alpha-1,2-Mannosidase (mans-1) in Caenorhabditis elegans [P90787]

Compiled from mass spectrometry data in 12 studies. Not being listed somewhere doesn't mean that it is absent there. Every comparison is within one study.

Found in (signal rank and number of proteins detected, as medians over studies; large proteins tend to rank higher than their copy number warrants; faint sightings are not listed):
* embryo; #1100 of 1900 (1 study)
* gonad; #1700 of 2700 (1 study)
* whole organism; #2100 of 3800 (3 studies, 2000 to 2300)
* young adult; #2600 of 5200 (2 studies, 1900 to 3400)
* whole animal; #2800 of 5500 (2 studies, 2700 to 2900)
* whole body; #2800 of 5100 (2 studies, 2600 to 3100)

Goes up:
* whole adult C. elegans worms; day 5 vs day 1 of adulthood, wild type: 2.5-fold (n=4)